== Homo sapiens DUSP23 (Dual specificity protein phosphatase 23) [Q9BVJ7] (entries 1 to 242 of 484) ==

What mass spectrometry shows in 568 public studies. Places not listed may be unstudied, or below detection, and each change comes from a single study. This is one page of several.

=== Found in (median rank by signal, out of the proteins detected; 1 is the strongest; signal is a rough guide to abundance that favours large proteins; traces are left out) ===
OVCAR-8 cells; rank 310 of 6000 (1 study)
vertebra bone marrow; rank 540 of 5400 (1 study)
jejunal enteroids; rank 860 of 6700 (1 study)
MFM223 and MDA-MB-231 cells; rank 940 of 6900 (1 study)
leukemic stem/progenitor cells; rank 1000 of 7800 (1 study)
pelvis bone marrow; rank 850 of 5500 (1 study)
mobilized peripheral blood CD34+ cells; rank 1100 of 8300 (1 study)
NCI-H23 cells; rank 980 of 5400 (2 studies, 620 to 1300)
DU145 cells; rank 1000 of 6200 (2 studies, 720 to 1400)
brain endothelial cells; rank 1200 of 8500 (1 study)
SKM-1 cells; rank 1100 of 6000 (1 study)
epidermis; rank 780 of 2400 (2 studies, 740 to 820)
skull bone marrow; rank 1100 of 4300 (1 study)
SW1463 cells; rank 1600 of 8600 (1 study)
LS180 cells; rank 1800 of 11000 (1 study)
cardiac organoids; rank 1500 of 6600 (1 study)
ileum; rank 1100 of 3500 (1 study)
NCI-H660 cells; rank 1800 of 9500 (1 study)
bronchoalveolar lavage fluid; rank 1300 of 4600 (1 study)
cultured cancer cells; rank 1800 of 8300 (1 study)
HEL92.1.7 cells; rank 1500 of 5800 (1 study)
jejunal mucosa; rank 1600 of 6400 (1 study)
MOLM-13 cells; rank 1500 of 5800 (3 studies, 1400 to 2700)
liver endothelial cells; rank 1800 of 8400 (1 study)
THP-1 cells (Homo sapiens with Mycobacterium marinum); rank 1100 of 3100 (1 study)
melanoma; rank 1800 of 7300 (3 studies, 1700 to 2500)
lung adenocarcinoma cells; rank 1700 of 7100 (2 studies, 1300 to 2200)
blood outgrowth endothelial cells; rank 1900 of 8300 (1 study)
intrahepatic cholangiocarcinoma cell lines; rank 1100 of 2700 (1 study)
THP-1 macrophages; rank 1500 of 5500 (6 studies, 1100 to 2900)
blood; rank 1200 of 3400 (1 study)
BT40 cells; rank 1400 of 4600 (1 study)
teratoma; rank 1200 of 3400 (1 study)
endothelial colony forming cells; rank 1900 of 8300 (1 study)
stem cell-derived islets; rank 1400 of 4700 (1 study)
exocrine pancreas parenchyma; rank 1600 of 5900 (1 study)
coronary artery endothelial cells; rank 1500 of 4800 (2 studies, 1100 to 1900)
Huh1 cells; rank 1600 of 5900 (2 studies, 1200 to 2100)
PL-21 cells; rank 1600 of 5700 (1 study)
pancreas; rank 1700 of 6200 (3 studies, 1700 to 2000)
kidney; rank 1400 of 3900 (5 studies, 1300 to 2100)
MNT-1 cells; rank 1700 of 5800 (2 studies, 1100 to 2200)
OE33 cells; rank 1600 of 5500 (1 study)
iPSC-derived microglia; rank 1800 of 6500 (3 studies, 980 to 2100)
NT2-D1 cells; rank 1500 of 4800 (1 study)
lung endothelial cells; rank 2000 of 8500 (1 study)
pancreatic stroma; rank 1600 of 5300 (1 study)
skin organoid epidermis; rank 1900 of 7100 (1 study)
primary hepatocytes; rank 1700 of 5400 (2 studies, 1600 to 1800)
adrenal gland; rank 1900 of 6900 (2 studies, 1100 to 2700)
coronary artery smooth muscle cells; rank 1400 of 3800 (1 study)
tonsil; rank 1100 of 2200 (1 study)
OE19 cells; rank 1300 of 3200 (1 study)
neutrophils; rank 1500 of 3900 (2 studies, 1200 to 1800)
PLB-985 cells; rank 1800 of 5900 (1 study)
monocyte-derived macrophages; rank 1800 of 5800 (5 studies, 1500 to 4100)
bone marrow; rank 1500 of 3800 (2 studies, 1100 to 1800)
MM.1S cells; rank 1800 of 5900 (7 studies, 1400 to 3600)
brain microvascular endothelial cells; rank 1700 of 4900 (5 studies, 1600 to 3500)
intervertebral disc; rank 890 of 1400 (1 study)
choroid plexus organoids; rank 1900 of 6300 (1 study)
HUVEC; rank 2000 of 6500 (5 studies, 1400 to 4100)
kidney endothelial cells; rank 2200 of 8500 (1 study)
honeycomb cyst airway; rank 1500 of 3500 (1 study)
pelvis; rank 1800 of 5400 (1 study)
macrophages; rank 1500 of 3600 (2 studies, 1300 to 1700)
colon goblet cells; rank 2000 of 6800 (1 study)
peripheral blood leukocytes; rank 1600 of 4100 (1 study)
kidney tubulointerstitium; rank 2100 of 6800 (1 study)
bone marrow mesenchymal stem cells; rank 2100 of 7100 (1 study)
anterior lens capsule; rank 1900 of 5500 (1 study)
tear fluid; rank 1300 of 2700 (2 studies)
ovarian tumor; rank 2200 of 7300 (3 studies, 2100 to 2500)
MCF10A cells; rank 1900 of 5600 (9 studies, middle half 1300 to 2100)
NCI-H2030 cells; rank 1900 of 5600 (2 studies, 1700 to 2100)
aortic endothelial cells; rank 2000 of 6100 (2 studies, 1600 to 2500)
HT-29 cells; rank 2500 of 9100 (3 studies, 1500 to 3700)
OVSAHO cells; rank 1800 of 5000 (1 study)
UT-7 cells; rank 2000 of 5900 (1 study)
OPM-2 cells; rank 2400 of 8100 (1 study)
A549 cells (Homo sapiens with Influenza B virus); rank 1900 of 5300 (1 study)
liver; rank 1800 of 4800 (16 studies, middle half 1600 to 2800)
SNU-387 cells; rank 2100 of 6300 (2 studies, 1600 to 2600)
hepatocytes; rank 1600 of 3500 (7 studies, 990 to 2000)
lung; rank 2500 of 8800 (3 studies, 1800 to 2500)
kidney cortex; rank 1800 of 4600 (2 studies)
ocular surface; rank 1100 of 1600 (1 study)
granulosa cells; rank 2000 of 5700 (1 study)
A549-hACE2 cells; rank 2200 of 6700 (1 study)
pericytes (Homo sapiens with Severe acute respiratory syndrome coronavirus 2); rank 2200 of 6500 (1 study)
MV4-11 cells; rank 2100 of 6300 (6 studies, 1700 to 2600)
kidney tubules; rank 1900 of 5000 (1 study)
epidermis of skin equivalent; rank 1600 of 3700 (1 study)
MDA-MB-468 cells; rank 2100 of 6200 (4 studies, 1800 to 4200)
NCI-H1975 cells; rank 2400 of 7900 (1 study)
rectal cancer; rank 1700 of 4000 (1 study)
A549-hACE2 cells (Homo sapiens with Severe acute respiratory syndrome coronavirus 2); rank 2200 of 6700 (1 study)
THP-1 cells; rank 2000 of 5100 (15 studies, middle half 1400 to 2600)
SK-MEL-147 cells; rank 2500 of 8000 (1 study)
SK-N-SH cells (Homo sapiens with Severe acute respiratory syndrome coronavirus 2); rank 1900 of 4600 (1 study)
iPSC-derived cardiomyocyte differentiation culture; rank 1800 of 4400 (1 study)
MEG-01 cells; rank 2400 of 7300 (2 studies, 2000 to 2800)
RCC4 cells; rank 2200 of 6300 (1 study)
cardiac endothelial cells; rank 2600 of 8400 (1 study)
JHOC-5 cells; rank 2300 of 6900 (2 studies, 2300 to 2400)
medulloblastoma tumor; rank 2600 of 8300 (1 study)
liver metastasis; rank 2400 of 7000 (1 study)
H441 cells; rank 2500 of 7700 (2 studies)
SaOS-2 cells; rank 2100 of 5400 (2 studies)
A549 cells (Homo sapiens with Influenza A virus); rank 2400 of 7100 (4 studies, 2100 to 4400)
colorectal adenoma; rank 2100 of 5200 (2 studies, 2000 to 2200)
skin; rank 2000 of 4700 (5 studies, 420 to 2700)
platelets; rank 1700 of 3300 (4 studies, 1200 to 2300)
endometrium; rank 1800 of 4000 (1 study)
pancreatic tumor epithelium; rank 1600 of 3200 (1 study)
liver spheroids; rank 2200 of 5900 (1 study)
LS174T cells; rank 2000 of 4700 (2 studies, 1700 to 2300)
Kasumi-1 cells; rank 2000 of 4500 (3 studies, 1600 to 2300)
breast tumor; rank 1900 of 4400 (6 studies, 680 to 2900)
1321N1 cells; rank 3100 of 11000 (1 study)
vertebra; rank 2200 of 5700 (1 study)
pericytes (Homo sapiens with Human immunodeficiency virus 1 with Severe acute respiratory syndrome coronavirus 2); rank 2400 of 6500 (1 study)
thyroid; rank 1300 of 1900 (1 study)
cardiac microtissue; rank 1700 of 3300 (1 study)
LNCaP cells; rank 2400 of 6400 (4 studies, 1800 to 4300)
THP-1 cells (Homo sapiens with Semliki Forest virus); rank 2100 of 4900 (1 study)
LX-2 cells; rank 2600 of 7300 (2 studies, 2100 to 3000)
iPSC-derived macrophages; rank 2200 of 5300 (3 studies, 1300 to 3000)
pancreatic islets; rank 2300 of 5800 (2 studies)
thrombus; rank 1500 of 2300 (1 study)
transplanted colon organoids; rank 2100 of 4700 (1 study)
esophagus; rank 2400 of 5900 (2 studies, 2200 to 2500)
OCI-AML3 cells; rank 2000 of 4300 (3 studies, 1700 to 2200)
prostate tumor orthograft (Homo sapiens with Mus musculus); rank 1700 of 3000 (1 study)
microglia; rank 2600 of 7200 (1 study)
blood neutrophils; rank 2000 of 4000 (6 studies, 550 to 3100)
OCI-AML5 cells; rank 2400 of 5900 (1 study)
U1 cells (Homo sapiens with Human immunodeficiency virus 1); rank 2500 of 6400 (1 study)
cervical squamous cell carcinoma cells; rank 2500 of 6300 (1 study)
A549 cells; rank 2600 of 6500 (21 studies, middle half 2100 to 3200)
RERF-LC-KJ cells; rank 1800 of 3300 (1 study)
HEL cells; rank 2300 of 5500 (1 study)
meninges; rank 1800 of 3100 (1 study)
hCMEC/D3 cells; rank 2400 of 5500 (2 studies, 2100 to 2600)
thyroid gland; rank 2100 of 4100 (2 studies, 1900 to 2200)
carotid atherosclerotic plaque; rank 2100 of 4400 (1 study)
ACHN cells; rank 1900 of 3400 (1 study)
umbilical vein endothelial cells; rank 2500 of 5900 (3 studies, 1100 to 3300)
colon organoids; rank 2400 of 5400 (2 studies, 2300 to 2400)
subcutaneous adipose tissue; rank 2200 of 4800 (2 studies, 2000 to 2400)
trigeminal ganglion; rank 1500 of 2300 (1 study)
CuFi-5 cells; rank 2000 of 3700 (1 study)
jejunal enterocytes; rank 2500 of 6200 (1 study)
22Rv1 cells; rank 2500 of 6000 (5 studies, 1300 to 3700)
HCT-15 cells; rank 2500 of 5900 (2 studies, 1400 to 3600)
MCF-7 cells; rank 2600 of 6400 (20 studies, middle half 1800 to 3100)
HCC1937 cells; rank 2100 of 4100 (1 study)
Merkel cell carcinoma xenograft tumor (Homo sapiens with Mus musculus); rank 3400 of 11000 (1 study)
A431 cells; rank 2900 of 7900 (3 studies, 1900 to 3000)
ABC-1 cells; rank 1900 of 3300 (1 study)
limbal epithelial stem cells; rank 2100 of 4100 (1 study)
exocrine pancreas; rank 2500 of 5800 (2 studies, 2100 to 3000)
TT cells; rank 3000 of 8100 (1 study)
Capan-2 cells; rank 2000 of 3700 (2 studies, 1600 to 2400)
IMR-90 cells; rank 2900 of 7500 (1 study)
soleus muscle; rank 2300 of 4700 (2 studies, 2100 to 2500)
colorectal tumor; rank 3000 of 8000 (2 studies, 2800 to 3200)
H4 neuroglioma cells; rank 2000 of 3500 (1 study)
RS4;11 cells; rank 2600 of 5800 (1 study)
RPTEC/TERT1 cells; rank 2100 of 4000 (1 study)
blood platelets; rank 2200 of 4100 (1 study)
skin fibroblasts; rank 2600 of 5700 (3 studies, 2200 to 3700)
AML blasts; rank 2600 of 5800 (2 studies, 1800 to 3300)
dermal microvascular endothelial cells; rank 2800 of 6700 (2 studies, 2500 to 3100)
CD34+ hematopoietic stem/progenitor cells; rank 2800 of 7000 (1 study)
breast; rank 2800 of 6600 (2 studies, 2300 to 3200)
colon; rank 2300 of 4600 (4 studies, 1000 to 2900)
bone marrow plasma cells; rank 2100 of 3900 (1 study)
A549-ACE2 cells (Homo sapiens with Severe acute respiratory syndrome-related coronavirus); rank 2600 of 5700 (1 study)
KMS-34 cells; rank 2300 of 4700 (1 study)
prostate cancer organoids; rank 2900 of 7100 (1 study)
SK-OV-3 cells; rank 2400 of 4800 (3 studies, 2000 to 2500)
peripheral blood mononuclear cells; rank 2700 of 6100 (4 studies, 1800 to 3300)
cholangiocytes; rank 3000 of 7500 (1 study)
stratum corneum; rank 2100 of 3500 (1 study)
bronchial epithelial cells; rank 2600 of 5500 (1 study)
hippocampal graft (Homo sapiens with Mus musculus); rank 3000 of 7600 (1 study)
OCI-AML2 cells; rank 2500 of 5200 (2 studies, 2500 to 2600)
intermediate monocytes; rank 2200 of 4100 (1 study)
pancreatic ductal adenocarcinoma xenograft (Homo sapiens with Mus musculus); rank 1900 of 2800 (1 study)
hepatic progenitor cells; rank 2000 of 3400 (1 study)
induced pluripotent stem cells; rank 3100 of 7800 (12 studies, middle half 2700 to 4100)
hepatocyte spheroids; rank 2000 of 3200 (3 studies, 1800 to 2400)
adipose tissue mast cells; rank 1900 of 3000 (1 study)
medulloblastoma; rank 3100 of 7700 (2 studies, 2500 to 3600)
Caki-1 cells; rank 2000 of 3400 (1 study)
DKFZ-BT40 cells; rank 2600 of 5600 (1 study)
liver sinusoidal endothelial cells; rank 2900 of 6800 (1 study)
ovarian carcinoma; rank 2300 of 4400 (1 study)
skeletal muscle; rank 2000 of 3200 (3 studies, 1300 to 3000)
Caco-2 cells; rank 3000 of 7100 (2 studies, 1100 to 4900)
HCT116 cells; rank 2900 of 6700 (17 studies, middle half 2400 to 3900)
HL-60 cells; rank 2700 of 5700 (3 studies, 1200 to 3400)
H1944 cells; rank 1800 of 2700 (1 study)
cerebral cortex; rank 2600 of 5500 (1 study)
prostate cancer cells; rank 3500 of 9600 (1 study)
KG-1 cells; rank 2800 of 6000 (1 study)
cortical organoids; rank 2800 of 6100 (1 study)
SH-SY5Y cells; rank 3200 of 8000 (10 studies, middle half 2800 to 3600)
lentoid bodies; rank 3400 of 8700 (1 study)
ChiPS4 cells; rank 2200 of 3900 (1 study)
sperm; rank 2600 of 5000 (3 studies, 2500 to 4100)
AML cells; rank 2800 of 6000 (3 studies, 2000 to 3700)
SK-BR-3 cells; rank 2400 of 4400 (2 studies, 1900 to 2900)
pericytes; rank 2900 of 6500 (1 study)
CA1 region of hippocampus; rank 2700 of 5300 (1 study)
EBC-1 cells; rank 3100 of 7100 (1 study)
kidney organoids; rank 2400 of 4200 (1 study)
skin tumor; rank 3000 of 6500 (1 study)
A549 cells (Homo sapiens with Severe acute respiratory syndrome coronavirus 2); rank 2500 of 4500 (3 studies, 2100 to 3500)
BT-549 cells; rank 2800 of 5900 (2 studies, 2700 to 2900)
SIG-M5 cells; rank 2800 of 5800 (1 study)
SUM159PT cells; rank 2800 of 5600 (5 studies, 1100 to 3400)
A-498 cells; rank 2700 of 5300 (2 studies, 1900 to 3600)
SW480 cells; rank 3100 of 6900 (5 studies, 2900 to 4400)
MCF7 and T47D cells; rank 3200 of 7400 (1 study)
chronic lymphocytic leukemia cells; rank 2400 of 4000 (2 studies, 1900 to 2800)
skull; rank 2500 of 4200 (2 studies, 1700 to 3200)
ML-2 cells; rank 2900 of 5800 (1 study)
tumor pericytes; rank 2800 of 5600 (1 study)
HPAF-II cells; rank 2200 of 3400 (2 studies, 1200 to 3200)
patient-derived tumoroids; rank 3100 of 6600 (1 study)
heart left ventricle; rank 3100 of 6800 (2 studies, 2800 to 3400)
hESC-derived organoids; rank 3200 of 7200 (1 study)
THP-1 macrophages (Homo sapiens with Vaccinia virus); rank 3300 of 7200 (1 study)
iPSC-derived cardiomyocytes; rank 3100 of 6500 (3 studies, 1500 to 4000)
pancreatic duct-like organoids; rank 2700 of 5000 (2 studies, 2300 to 3200)
iPSC-derived myoblasts; rank 2900 of 5700 (1 study)
Purkinje cells; rank 2200 of 3400 (1 study)
keratinocytes; rank 2700 of 4900 (1 study)
MKL-1 cells (Homo sapiens with Merkel cell polyomavirus); rank 2400 of 3900 (1 study)
MDA-MB-415 cells; rank 2500 of 4000 (1 study)